TCDM_05011 (Uncharacterized protein), Trypanosoma cruzi

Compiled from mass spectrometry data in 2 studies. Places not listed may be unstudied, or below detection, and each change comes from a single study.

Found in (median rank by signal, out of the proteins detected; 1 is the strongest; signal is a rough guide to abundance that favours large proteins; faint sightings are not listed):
• cultured cells  rank 1800 of 3500 (2 studies, 1700 to 1800)

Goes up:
• metacyclic trypomastigotes vs epimastigotes [Trypanosoma cruzi Sylvio X10 metacyclic trypomastigotes purified from culture vs Trypanosoma cruzi Sylvio X10 epimastigotes from axenic culture]: 3.9x (n=4)
• cell-derived trypomastigotes vs epimastigotes [Trypanosoma cruzi Sylvio X10 cell culture-derived trypomastigotes from infected H9-C2 cardiomyocyte cultures vs Trypanosoma cruzi Sylvio X10 epimastigotes from axenic culture]: 3.3x (n=4)